# Proteins in membrane-enriched fractions of human HCT116 colon cancer cells [1-237 of 2372]

HCT116 is a human colorectal carcinoma cell line. Membrane-enriched fractions were prepared from the parental line and from sub clones using several enrichment methods, in a study of signalling linked to the urokinase receptor (uPAR). Proteins were identified by label-free shotgun mass spectrometry and ranked by spectral counts, with all methods and clones pooled.

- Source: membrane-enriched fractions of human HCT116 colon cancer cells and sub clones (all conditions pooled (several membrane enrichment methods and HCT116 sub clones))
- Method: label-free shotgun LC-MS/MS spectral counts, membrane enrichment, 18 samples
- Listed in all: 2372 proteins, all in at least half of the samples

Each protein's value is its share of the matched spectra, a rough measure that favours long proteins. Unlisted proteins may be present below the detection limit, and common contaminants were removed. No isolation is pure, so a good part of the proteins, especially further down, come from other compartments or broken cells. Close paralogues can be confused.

Keratin, type II cytoskeletal 8 (KRT8) [P05787]: 11000 ppm, usual location: cytoplasm and nucleus; Fatty acid synthase (FASN) [P49327]: 7900 ppm, usual location: cytoplasm and melanosome; DNA-dependent protein kinase catalytic subunit (PRKDC) [P78527]: 7900 ppm, usual location: nucleus and nucleolus; Tubulin beta chain (TUBB) [P07437]: 7100 ppm, usual location: cytoplasm and cytoskeleton; Myoferlin (MYOF) [Q9NZM1]: 7100 ppm, usual location: cell membrane and nucleus; Plectin (PLEC) [Q15149]: 6900 ppm, usual location: cytoplasm and cytoskeleton; Sodium/potassium-transporting ATPase subunit alpha-1 (ATP1A1) [P05023]: 6800 ppm, usual location: cell membrane and basolateral cell membrane; Keratin, type I cytoskeletal 19 (KRT19) [P08727]: 6800 ppm; Nucleolin (NCL) [P19338]: 6200 ppm, usual location: nucleus and nucleolus; Myosin-9 (MYH9) [P35579]: 6200 ppm, usual location: cytoplasm and cytoskeleton; Prelamin-A/C (LMNA) [P02545]: 6100 ppm, usual location: nucleus and nucleoplasm; Dolichyl-diphosphooligosaccharide--protein glycosyltransferase subunit 1 (RPN1) [P04843]: 5400 ppm, usual location: endoplasmic reticulum and melanosome; Prohibitin (PHB) [PHB_HUMAN]: 5100 ppm; Heat shock cognate 71 kDa protein (HSPA8) [P11142]: 5000 ppm, usual location: cytoplasm and melanosome; 60 kDa heat shock protein, mitochondrial (HSPD1) [P10809]: 4900 ppm, usual location: mitochondrion; Heat shock protein HSP 90-beta (HSP90AB1) [P08238]: 4600 ppm, usual location: cytoplasm and melanosome; Elongation factor 2 (EEF2) [P13639]: 4500 ppm, usual location: cytoplasm and nucleus; Actin, cytoplasmic 1 (ACTB) [P60709]: 4500 ppm, found in 11 of 18, usual location: cytoplasm and cytoskeleton; Large ribosomal subunit protein eL6 (RPL6) [Q02878]: 4200 ppm, usual location: cytoplasm and cytosol; Amino acid transporter heavy chain SLC3A2 (SLC3A2) [P08195]: 4200 ppm, usual location: apical cell membrane and cell membrane; ATP synthase F(1) complex subunit alpha, mitochondrial (ATP5F1A) [P25705]: 4100 ppm, usual location: mitochondrion and cell membrane; 78 kDa glucose-regulated protein (HSPA5) [GRP78_HUMAN]: 3900 ppm, found in 10 of 18; Prohibitin-2 (PHB2) [Q99623]: 3900 ppm, usual location: mitochondrion and cytoplasm; Histone H2A type 1-B/E (H2AC4/H2AC7) [P04908]: 3800 ppm, found in 12 of 18, usual location: nucleus and chromosome; Heat shock protein HSP 90-alpha (HSP90AA1) [P07900]: 3600 ppm, usual location: nucleus and cytoplasm; Cytoskeleton-associated protein 4 (CKAP4) [Q07065]: 3600 ppm, usual location: endoplasmic reticulum and cell membrane; Pyruvate kinase PKM (PKM) [P14618]: 3500 ppm, usual location: cytoplasm and nucleus; Calnexin (CANX) [P27824]: 3500 ppm, usual location: endoplasmic reticulum and mitochondrion; Tubulin alpha-1B chain (TUBA1B) [P68363]: 3500 ppm, found in 14 of 18, usual location: cytoplasm and cytoskeleton; Leucine-rich PPR motif-containing protein, mitochondrial (LRPPRC) [P42704]: 3300 ppm, usual location: mitochondrion and nucleus.
Annexin A2 (ANXA2) [P07355]: 3300 ppm, usual location: secreted and extracellular space; Keratin, type I cytoskeletal 18 (KRT18) [P05783]: 3300 ppm, usual location: nucleus and cytoplasm; Histone H4 (H4C1) [P62805]: 3300 ppm, usual location: nucleus and chromosome; Large ribosomal subunit protein uL4 (RPL4) [P36578]: 3300 ppm, usual location: cytoplasm; Heat shock 70 kDa protein 1A (HSPA1A) [P0DMV8]: 3300 ppm, usual location: cytoplasm and nucleus; Alpha-enolase (ENO1) [P06733]: 3200 ppm, usual location: cytoplasm and cell membrane; Alpha-actinin-4 (ACTN4) [O43707]: 3200 ppm, usual location: nucleus and cytoplasm; Ezrin (EZR) [P15311]: 3200 ppm, usual location: apical cell membrane and cell projection; MICOS complex subunit MIC60 (IMMT) [Q16891]: 3200 ppm, usual location: mitochondrion; Cytoplasmic dynein 1 heavy chain 1 (DYNC1H1) [Q14204]: 3200 ppm, usual location: cytoplasm and cytoskeleton; Lamin-B1 (LMNB1) [P20700]: 3000 ppm, usual location: nucleus; ATP-dependent RNA helicase A (DHX9) [Q08211]: 2900 ppm, usual location: nucleus and nucleoplasm; Stress-70 protein, mitochondrial (HSPA9) [GRP75_HUMAN]: 2900 ppm, found in 15 of 18; ATP synthase F(1) complex subunit beta, mitochondrial (ATP5F1B) [P06576]: 2800 ppm, usual location: mitochondrion; Long-chain-fatty-acid--CoA ligase 5 (ACSL5) [Q9ULC5]: 2800 ppm, usual location: mitochondrion and endoplasmic reticulum; Protein disulfide-isomerase (P4HB) [P07237]: 2700 ppm, usual location: endoplasmic reticulum and melanosome; Heterogeneous nuclear ribonucleoprotein K (HNRNPK) [P61978]: 2700 ppm, usual location: cytoplasm and nucleus; Heterogeneous nuclear ribonucleoprotein A1 (HNRNPA1) [P09651]: 2700 ppm, usual location: nucleus and cytoplasm; Clathrin heavy chain 1 (CLTC) [Q00610]: 2700 ppm, usual location: cytoplasmic vesicle membrane and membrane; Golgi apparatus protein 1 (GLG1) [Q92896]: 2700 ppm, usual location: Golgi and cytoplasm; Heterogeneous nuclear ribonucleoprotein U (HNRNPU) [Q00839]: 2600 ppm, usual location: nucleus and chromosome; Small ribosomal subunit protein eS8 (RPS8) [P62241]: 2600 ppm, usual location: cytoplasm and membrane; Inactive tyrosine-protein kinase 7 (PTK7) [Q13308]: 2600 ppm, usual location: membrane and cell junction; Heterogeneous nuclear ribonucleoproteins A2/B1 (HNRNPA2B1) [P22626]: 2600 ppm, usual location: nucleus and nucleoplasm; Non-selective voltage-gated ion channel VDAC1 (VDAC1) [P21796]: 2500 ppm, usual location: mitochondrion and cell membrane; Small ribosomal subunit protein uS7 (RPS5) [P46782]: 2500 ppm, usual location: cytoplasm and nucleus; Heterogeneous nuclear ribonucleoprotein Q (SYNCRIP) [O60506]: 2500 ppm, usual location: cytoplasm and microsome; X-ray repair cross-complementing protein 6 (XRCC6) [P12956]: 2500 ppm, usual location: nucleus and chromosome; X-ray repair cross-complementing protein 5 (XRCC5) [P13010]: 2500 ppm, usual location: nucleus and nucleolus; Lamin-B2 (LMNB2) [Q03252]: 2500 ppm, usual location: nucleus.
Integrin beta-1 (ITGB1) [P05556]: 2400 ppm, usual location: cell membrane and cell projection; Poly [ADP-ribose] polymerase 1 (PARP1) [P09874]: 2400 ppm, usual location: chromosome and nucleus; Large ribosomal subunit protein uL30 (RPL7) [P18124]: 2400 ppm, usual location: cytoplasm; Epithelial cell adhesion molecule (EPCAM) [P16422]: 2400 ppm, usual location: lateral cell membrane and cell junction; Ubiquitin-like modifier-activating enzyme 1 (UBA1) [P22314]: 2400 ppm, usual location: cytoplasm and mitochondrion; Cytochrome b-c1 complex subunit 1, mitochondrial (UQCRC1) [P31930]: 2400 ppm, usual location: mitochondrion; Neutral alpha-glucosidase AB (GANAB) [Q14697]: 2300 ppm, usual location: endoplasmic reticulum and Golgi; Unconventional myosin-Ic (MYO1C) [O00159]: 2300 ppm, usual location: cytoplasm and nucleus; Lamina-associated polypeptide 2, isoforms beta/gamma (TMPO) [P42167]: 2300 ppm, usual location: nucleus and cytoplasm; Annexin A1 (ANXA1) [P04083]: 2300 ppm, usual location: nucleus and cytoplasm; Non-selective voltage-gated ion channel VDAC2 (VDAC2) [P45880]: 2200 ppm, usual location: mitochondrion and membrane; Peptidyl-prolyl cis-trans isomerase A (PPIA) [P62937]: 2200 ppm, usual location: cytoplasm and secreted; Tubulin alpha-1A chain (TUBA1A) [Q71U36]: 2200 ppm, found in 15 of 18, usual location: cytoplasm and cytoskeleton; Triosephosphate isomerase (TPI1) [P60174]: 2200 ppm, usual location: cytoplasm; Glyceraldehyde-3-phosphate dehydrogenase (GAPDH) [P04406]: 2200 ppm, usual location: cytoplasm and cytosol; Dolichyl-diphosphooligosaccharide--protein glycosyltransferase subunit 2 (RPN2) [P04844]: 2200 ppm, usual location: endoplasmic reticulum; Transferrin receptor protein 1 (TFRC) [P02786]: 2200 ppm, usual location: cell membrane and melanosome; Large ribosomal subunit protein uL11 (RPL12) [P30050]: 2200 ppm, usual location: cytoplasm; Ribosomal L1 domain-containing protein 1 (RSL1D1) [O76021]: 2200 ppm, usual location: nucleus and nucleolus; Sideroflexin-1 (SFXN1) [Q9H9B4]: 2100 ppm, usual location: mitochondrion; Heterogeneous nuclear ribonucleoproteins C1/C2 (HNRNPC) [P07910]: 2100 ppm, usual location: nucleus; Integrin beta-4 (ITGB4) [P16144]: 2100 ppm, usual location: cell membrane and cell junction; Annexin A3 (ANXA3) [P12429]: 2100 ppm; Glycerol-3-phosphate dehydrogenase, mitochondrial (GPD2) [P43304]: 2000 ppm, usual location: mitochondrion; Small ribosomal subunit protein eS4, X isoform (RPS4X) [P62701]: 2000 ppm, usual location: cytoplasm and nucleus; Sarcoplasmic/endoplasmic reticulum calcium ATPase 2 (ATP2A2) [P16615]: 2000 ppm, usual location: endoplasmic reticulum and sarcoplasmic reticulum membrane; Large ribosomal subunit protein eL8 (RPL7A) [P62424]: 2000 ppm, usual location: cytoplasm; Stomatin-like protein 2, mitochondrial (STOML2) [Q9UJZ1]: 2000 ppm, usual location: cell membrane and mitochondrion; Endoplasmin (HSP90B1) [P14625]: 2000 ppm, usual location: endoplasmic reticulum and sarcoplasmic reticulum lumen; L-lactate dehydrogenase B chain (LDHB) [P07195]: 1900 ppm, usual location: cytoplasm and mitochondrion.
Histone H2A type 1-A (H2AC1) [Q96QV6]: 1900 ppm, usual location: nucleus and chromosome; Elongation factor Tu, mitochondrial (TUFM) [P49411]: 1900 ppm, usual location: mitochondrion; Small ribosomal subunit protein uS3 (RPS3) [P23396]: 1900 ppm, usual location: cytoplasm and nucleus; Cytochrome b-c1 complex subunit 2, mitochondrial (UQCRC2) [P22695]: 1800 ppm, usual location: mitochondrion; Nucleophosmin (NPM1) [P06748]: 1800 ppm, usual location: nucleus and nucleolus; Malate dehydrogenase, mitochondrial (MDH2) [P40926]: 1800 ppm, usual location: mitochondrion; Elongation factor 1-alpha 1 (EEF1A1) [P68104]: 1800 ppm, found in 16 of 18, usual location: cytoplasm and nucleus; Small ribosomal subunit protein eS1 (RPS3A) [P61247]: 1800 ppm, usual location: cytoplasm and nucleus; Heterogeneous nuclear ribonucleoprotein H (HNRNPH1) [P31943]: 1800 ppm, usual location: nucleus and nucleoplasm; T-complex protein 1 subunit zeta (CCT6A) [P40227]: 1800 ppm, usual location: cytoplasm; ATPase family AAA domain-containing protein 3A (ATAD3A) [Q9NVI7]: 1700 ppm, usual location: mitochondrion; U5 small nuclear ribonucleoprotein 200 kDa helicase (SNRNP200) [O75643]: 1700 ppm, usual location: nucleus; Extended synaptotagmin-1 (ESYT1) [Q9BSJ8]: 1700 ppm, usual location: endoplasmic reticulum and cell membrane; Small ribosomal subunit protein uS5 (RPS2) [P15880]: 1700 ppm, usual location: cytoplasm and nucleus; RNA-binding motif protein, X chromosome (RBMX) [P38159]: 1700 ppm, usual location: nucleus; Multifunctional protein CAD (CAD) [P27708]: 1700 ppm, usual location: cytoplasm and nucleus; NADH dehydrogenase [ubiquinone] 1 alpha subcomplex subunit 13 (NDUFA13) [Q9P0J0]: 1700 ppm, usual location: mitochondrion and nucleus; Inositol 1,4,5-trisphosphate-gated calcium channel ITPR3 (ITPR3) [Q14573]: 1700 ppm, usual location: endoplasmic reticulum and cytoplasmic vesicle; Large ribosomal subunit protein eL13 (RPL13) [P26373]: 1700 ppm, usual location: cytoplasm; Leucine-rich repeat-containing protein 59 (LRRC59) [Q96AG4]: 1600 ppm, usual location: microsome membrane and endoplasmic reticulum; Heterogeneous nuclear ribonucleoprotein R (HNRNPR) [O43390]: 1600 ppm, usual location: nucleus and microsome; ADP/ATP translocase 2 (SLC25A5) [P05141]: 1600 ppm, found in 17 of 18, usual location: mitochondrion and membrane; Ras-related protein Rab-7a (RAB7A) [P51149]: 1600 ppm, usual location: cytoplasmic vesicle and phagosome membrane; Large ribosomal subunit protein eL20 (RPL18A) [Q02543]: 1600 ppm, usual location: cytoplasm; rRNA 2'-O-methyltransferase fibrillarin (FBL) [P22087]: 1600 ppm, usual location: nucleus and nucleolus; Y-box-binding protein 1 (YBX1) [P67809]: 1600 ppm, usual location: cytoplasm and nucleus; Cytochrome c oxidase subunit 5B, mitochondrial (COX5B) [P10606]: 1600 ppm, usual location: mitochondrion; Heterogeneous nuclear ribonucleoprotein M (HNRNPM) [P52272]: 1600 ppm, usual location: nucleus and nucleolus; Histone H2B type 1-B (H2BC3) [P33778]: 1600 ppm, found in 15 of 18, usual location: nucleus and chromosome; BOS complex subunit NOMO1 (NOMO1) [Q15155]: 1600 ppm, found in 17 of 18, usual location: endoplasmic reticulum.
Stalled ribosome sensor GCN1 (GCN1) [Q92616]: 1600 ppm, usual location: cytoplasm; Large ribosomal subunit protein eL18 (RPL18) [Q07020]: 1500 ppm, usual location: cytoplasm and cytosol; Histone H2A type 1-D (H2AC7) [P20671]: 1500 ppm, found in 9 of 18, usual location: nucleus and chromosome; Small ribosomal subunit protein eS6 (RPS6) [P62753]: 1500 ppm, usual location: cytoplasm and nucleus; Elongation factor 1-gamma (EEF1G) [P26641]: 1500 ppm; Splicing factor 3B subunit 1 (SF3B1) [O75533]: 1500 ppm, usual location: nucleus; Dolichyl-diphosphooligosaccharide--protein glycosyltransferase 48 kDa subunit (DDOST) [P39656]: 1500 ppm, usual location: endoplasmic reticulum; RRP12-like protein (RRP12) [Q5JTH9]: 1500 ppm, usual location: nucleus and nucleolus; Nucleolar protein 56 (NOP56) [O00567]: 1500 ppm, usual location: nucleus and nucleolus; Small ribosomal subunit protein uS15 (RPS13) [P62277]: 1500 ppm, usual location: cytoplasm and nucleus; Alanine--tRNA ligase, cytoplasmic (AARS1) [P49588]: 1400 ppm, usual location: cytoplasm and nucleus; Serine/arginine-rich splicing factor 1 (SRSF1) [Q07955]: 1400 ppm, found in 17 of 18, usual location: cytoplasm and nucleus; Heat shock protein 75 kDa, mitochondrial (TRAP1) [Q12931]: 1400 ppm, usual location: mitochondrion; Perilipin-3 (PLIN3) [O60664]: 1400 ppm, usual location: lipid droplet and endosome membrane; Large ribosomal subunit protein eL15 (RPL15) [P61313]: 1400 ppm, usual location: cytoplasm; Myb-binding protein 1A (MYBBP1A) [Q9BQG0]: 1400 ppm, usual location: cytoplasm and nucleus; Neutral amino acid transporter B(0) (SLC1A5) [Q15758]: 1400 ppm, usual location: cell membrane and melanosome; Transitional endoplasmic reticulum ATPase (VCP) [P55072]: 1400 ppm, usual location: cytoplasm and cytosol; Small ribosomal subunit protein uS4 (RPS9) [P46781]: 1400 ppm, usual location: cytoplasm and nucleus; Bifunctional glutamate/proline--tRNA ligase (EPRS1) [P07814]: 1400 ppm, usual location: cytoplasm and cytosol; Ephrin type-A receptor 2 (EPHA2) [P29317]: 1300 ppm, usual location: cell membrane and cell projection; Ras GTPase-activating protein-binding protein 1 (G3BP1) [Q13283]: 1300 ppm, usual location: cytoplasm and cytosol; Peroxiredoxin-1 (PRDX1) [Q06830]: 1300 ppm, usual location: cytoplasm and melanosome; Large ribosomal subunit protein uL3 (RPL3) [P39023]: 1300 ppm, usual location: nucleus and nucleolus; ATP-citrate synthase (ACLY) [P53396]: 1300 ppm, usual location: cytoplasm and cytosol; Large ribosomal subunit protein uL13 (RPL13A) [P40429]: 1300 ppm, usual location: cytoplasm; Galectin-1 (LGALS1) [P09382]: 1300 ppm, usual location: secreted and extracellular space; Isoleucine--tRNA ligase, cytoplasmic (IARS1) [P41252]: 1300 ppm, usual location: cytoplasm and cytosol; Probable ATP-dependent RNA helicase DDX17 (DDX17) [Q92841]: 1300 ppm, usual location: nucleus and nucleolus; Vesicle-associated membrane protein-associated protein A (VAPA) [Q9P0L0]: 1300 ppm, found in 17 of 18, usual location: endoplasmic reticulum and cell membrane.
Peptidyl-prolyl cis-trans isomerase B (PPIB) [P23284]: 1300 ppm, usual location: virion and endoplasmic reticulum; NADPH--cytochrome P450 reductase (POR) [P16435]: 1300 ppm, usual location: endoplasmic reticulum; Protein disulfide-isomerase A3 (PDIA3) [P30101]: 1300 ppm, usual location: endoplasmic reticulum and melanosome; Basigin (BSG) [P35613]: 1300 ppm, usual location: melanosome and cell membrane; Filamin-A (FLNA) [P21333]: 1300 ppm, usual location: cytoplasm and cell cortex; Interleukin enhancer-binding factor 3 (ILF3) [Q12906]: 1300 ppm, usual location: nucleus and nucleolus; Large ribosomal subunit protein uL10 (RPLP0) [P05388]: 1300 ppm, usual location: nucleus and cytoplasm; Polyadenylate-binding protein 1 (PABPC1) [P11940]: 1300 ppm, usual location: cytoplasm and stress granule; Heterogeneous nuclear ribonucleoprotein A3 (HNRNPA3) [P51991]: 1300 ppm, usual location: nucleus; Catenin alpha-1 (CTNNA1) [P35221]: 1200 ppm, usual location: cytoplasm and cytoskeleton; 14-3-3 protein zeta/delta (YWHAZ) [P63104]: 1200 ppm, usual location: cytoplasm and melanosome; Probable ATP-dependent RNA helicase DDX5 (DDX5) [P17844]: 1200 ppm, usual location: nucleus and nucleolus; T-complex protein 1 subunit theta (CCT8) [P50990]: 1200 ppm, usual location: cytoplasm and cytoskeleton; Guanine nucleotide-binding protein G(i) subunit alpha-2 (GNAI2) [P04899]: 1200 ppm, found in 16 of 18, usual location: cytoplasm and cytoskeleton; Interleukin enhancer-binding factor 2 (ILF2) [Q12905]: 1200 ppm, usual location: nucleus and nucleolus; Prosaposin (PSAP) [P07602]: 1200 ppm, usual location: lysosome and secreted; Large ribosomal subunit protein uL2 (RPL8) [P62917]: 1200 ppm, usual location: cytoplasm; Peroxiredoxin-6 (PRDX6) [P30041]: 1200 ppm, usual location: cytoplasm and lysosome; Exportin-2 (CSE1L) [P55060]: 1200 ppm, usual location: cytoplasm and nucleus; T-complex protein 1 subunit alpha (TCP1) [P17987]: 1200 ppm, usual location: cytoplasm and cytosol; Cell division control protein 42 homolog (CDC42) [P60953]: 1200 ppm, usual location: cell membrane and cytoplasm; HEAT repeat-containing protein 1 (HEATR1) [Q9H583]: 1200 ppm, usual location: nucleus and nucleolus; NADH dehydrogenase [ubiquinone] iron-sulfur protein 3, mitochondrial (NDUFS3) [O75489]: 1200 ppm, usual location: mitochondrion; ATP synthase peripheral stalk subunit b, mitochondrial (ATP5PB) [P24539]: 1200 ppm, usual location: mitochondrion; Nuclear mitotic apparatus protein 1 (NUMA1) [Q14980]: 1200 ppm, usual location: nucleus and nucleoplasm; Large ribosomal subunit protein eL14 (RPL14) [P50914]: 1200 ppm, usual location: cytoplasm; T-complex protein 1 subunit eta (CCT7) [Q99832]: 1200 ppm, usual location: cytoplasm; ATP synthase peripheral stalk subunit d, mitochondrial (ATP5PD) [O75947]: 1200 ppm, usual location: mitochondrion; Small ribosomal subunit protein RACK1 (RACK1) [P63244]: 1200 ppm, usual location: cell membrane and cytoplasm; T-complex protein 1 subunit delta (CCT4) [P50991]: 1200 ppm, usual location: cytoplasm and melanosome.
Transketolase (TKT) [P29401]: 1200 ppm, found in 17 of 18; Large ribosomal subunit protein uL23 (RPL23A) [P62750]: 1200 ppm, usual location: cytoplasm and nucleus; Serine/arginine-rich splicing factor 3 (SRSF3) [P84103]: 1200 ppm, usual location: nucleus and cytoplasm; Spectrin alpha chain, non-erythrocytic 1 (SPTAN1) [Q13813]: 1100 ppm, usual location: cytoplasm and cytoskeleton; Fatty acid CoA ligase Acsl3 (ACSL3) [O95573]: 1100 ppm, usual location: mitochondrion and peroxisome; Integrin alpha-6 (ITGA6) [P23229]: 1100 ppm, usual location: cell membrane; Matrin-3 (MATR3) [P43243]: 1100 ppm, usual location: nucleus; Integrin alpha-2 (ITGA2) [P17301]: 1100 ppm, found in 16 of 18, usual location: membrane; Cation-independent mannose-6-phosphate receptor (IGF2R) [P11717]: 1100 ppm, usual location: Golgi and endosome membrane; Desmoglein-2 (DSG2) [Q14126]: 1100 ppm, usual location: cell membrane and cell junction; Small ribosomal subunit protein uS17 (RPS11) [P62280]: 1100 ppm, usual location: cytoplasm and nucleus; Proliferation-associated protein 2G4 (PA2G4) [Q9UQ80]: 1100 ppm, found in 16 of 18, usual location: cytoplasm and nucleus; Adipocyte plasma membrane-associated protein (APMAP) [Q9HDC9]: 1100 ppm, usual location: membrane; Valine--tRNA ligase (VARS1) [P26640]: 1100 ppm; Polypyrimidine tract-binding protein 1 (PTBP1) [P26599]: 1100 ppm, usual location: nucleus; Mitochondrial inner membrane m-AAA protease component AFG3L2 (AFG3L2) [Q9Y4W6]: 1100 ppm, usual location: mitochondrion; Ras-related protein Rab-2A (RAB2A) [P61019]: 1100 ppm, found in 16 of 18, usual location: endoplasmic reticulum and melanosome; Small ribosomal subunit protein eS28 (RPS28) [P62857]: 1100 ppm, usual location: cytoplasm and cytosol; Protein LYRIC (MTDH) [Q86UE4]: 1100 ppm, usual location: endoplasmic reticulum and nucleus; Pre-mRNA-processing-splicing factor 8 (PRPF8) [Q6P2Q9]: 1100 ppm, usual location: nucleus; Very long-chain specific acyl-CoA dehydrogenase, mitochondrial (ACADVL) [P49748]: 1100 ppm, usual location: mitochondrion; DNA topoisomerase 1 (TOP1) [P11387]: 1100 ppm, usual location: nucleus and nucleolus; Calreticulin (CALR) [P27797]: 1100 ppm, usual location: endoplasmic reticulum and cytoplasm; MARCKS-related protein (MARCKSL1) [P49006]: 1100 ppm, usual location: cytoplasm and cytoskeleton; Small ribosomal subunit protein uS13 (RPS18) [P62269]: 1100 ppm, usual location: cytoplasm; Fructose-bisphosphate aldolase A (ALDOA) [P04075]: 1100 ppm, usual location: cytoplasm and myofibril; Mitochondrial import receptor subunit TOM70 (TOMM70) [O94826]: 1100 ppm, usual location: mitochondrion; Nucleolar RNA helicase 2 (DDX21) [Q9NR30]: 1100 ppm, usual location: nucleus and nucleolus; Annexin A5 (ANXA5) [P08758]: 1100 ppm; ATP synthase F(0) complex subunit g, mitochondrial (ATP5MG) [O75964]: 1000 ppm, usual location: mitochondrion.
Cytochrome c oxidase subunit 4 isoform 1, mitochondrial (COX4I1) [P13073]: 1000 ppm, usual location: mitochondrion; ATP-dependent 6-phosphofructokinase, platelet type (PFKP) [Q01813]: 1000 ppm, usual location: cytoplasm; Cytochrome c oxidase subunit 2 (MT-CO2) [P00403]: 1000 ppm, usual location: mitochondrion; Non-selective voltage-gated ion channel VDAC3 (VDAC3) [Q9Y277]: 1000 ppm, usual location: mitochondrion and membrane; Cytochrome b-c1 complex subunit Rieske, mitochondrial (UQCRFS1) [P47985]: 1000 ppm, found in 16 of 18, usual location: mitochondrion; A-kinase anchor protein 12 (AKAP12) [Q02952]: 1000 ppm, usual location: cytoplasm and cell cortex; Cullin-associated NEDD8-dissociated protein 1 (CAND1) [Q86VP6]: 1000 ppm, usual location: cytoplasm and nucleus; Phosphoglycerate kinase 1 (PGK1) [P00558]: 1000 ppm, usual location: cytoplasm and cytosol; Guanine nucleotide-binding protein G(i) subunit alpha-1 (GNAI1) [P63096]: 1000 ppm, found in 17 of 18, usual location: nucleus and cytoplasm; Small ribosomal subunit protein uS9 (RPS16) [P62249]: 1000 ppm, usual location: cytoplasm and nucleus; Microtubule-associated protein 4 (MAP4) [P27816]: 1000 ppm, found in 14 of 18, usual location: cytoplasm and cytoskeleton; Large ribosomal subunit protein P2 (RPLP2) [P05387]: 1000 ppm; 10 kDa heat shock protein, mitochondrial (HSPE1) [P61604]: 1000 ppm, usual location: mitochondrion; Splicing factor, proline- and glutamine-rich (SFPQ) [P23246]: 1000 ppm, usual location: nucleus and cytoplasm; Plasminogen activator inhibitor 1 RNA-binding protein (SERBP1) [PAIRB_HUMAN]: 990 ppm; RNA cytidine acetyltransferase (NAT10) [Q9H0A0]: 990 ppm, usual location: nucleus and nucleolus; Ras-related protein Rab-1A (RAB1A) [P62820]: 990 ppm, found in 12 of 18, usual location: Golgi and endoplasmic reticulum; Ras GTPase-activating-like protein IQGAP1 (IQGAP1) [P46940]: 980 ppm, usual location: cell membrane and nucleus; Phosphate carrier protein, mitochondrial (SLC25A3) [MPCP_HUMAN]: 980 ppm; Spliceosome RNA helicase DDX39B (DDX39B) [Q13838]: 970 ppm, usual location: nucleus and cytoplasm; Large ribosomal subunit protein uL22 (RPL17) [P18621]: 970 ppm, usual location: cytoplasm; NADH dehydrogenase [ubiquinone] 1 alpha subcomplex subunit 9, mitochondrial (NDUFA9) [Q16795]: 960 ppm, usual location: mitochondrion; Complement component 1 Q subcomponent-binding protein, mitochondrial (C1QBP) [Q07021]: 960 ppm, usual location: mitochondrion and nucleus; D-3-phosphoglycerate dehydrogenase (PHGDH) [O43175]: 960 ppm; Hypoxia up-regulated protein 1 (HYOU1) [Q9Y4L1]: 960 ppm, usual location: endoplasmic reticulum; Acetyl-CoA acetyltransferase, mitochondrial (ACAT1) [P24752]: 950 ppm, usual location: mitochondrion; Heat shock protein beta-1 (HSPB1) [P04792]: 950 ppm, found in 17 of 18, usual location: cytoplasm and nucleus.

Plasma membrane proteins such as the sodium/potassium pump ATP1A1, the amino acid transporter subunit SLC3A2 and myoferlin rank high. So do ER membrane proteins (RPN1, calnexin, CKAP4) and inner mitochondrial membrane proteins (prohibitins, MIC60, ATP synthase subunits). Ribosomal proteins, histones, hnRNPs and the epithelial keratins 8, 18 and 19 are also prominent, so this is a crude fraction that mixes several compartments and pools different enrichment methods.